## PF3D7_1436900 – Bis(5'-adenosyl)-triphosphatase in Plasmodium falciparum

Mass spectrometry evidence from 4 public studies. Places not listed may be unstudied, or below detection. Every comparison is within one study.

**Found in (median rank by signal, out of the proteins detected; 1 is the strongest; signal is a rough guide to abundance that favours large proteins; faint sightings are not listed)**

stage V gametocytes — no. 730 of 2300 (1 study)
asexual blood stage (Plasmodium falciparum with Homo sapiens) — no. 2500 of 5900 (1 study)
cultured cells — no. 2100 of 3900 (2 studies, 1800 to 2400)